WRKY20, Probable WRKY transcription factor 20 in Arabidopsis thaliana

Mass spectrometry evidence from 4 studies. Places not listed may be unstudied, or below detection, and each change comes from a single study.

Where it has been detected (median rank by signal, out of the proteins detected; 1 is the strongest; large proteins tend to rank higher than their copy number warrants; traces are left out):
- seedling — #3000 of 5800 (1 study)
- whole plant — #6100 of 10000 (1 study)

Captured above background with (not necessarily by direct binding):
- histone H2B-TurboID pull-down vs nuclear TurboID-YFP control, in biotin-labelled streptavidin pull-downs from transgenic Arabidopsis thaliana seedlings expressing nuclear TurboID-YFP: 5.1-fold (n=3)
- 5PCP-InsP5 bead pull-down vs control beads, in shoots of 3-week-old Arabidopsis thaliana seedlings: quantified only in InsP7 analog beads (n=2)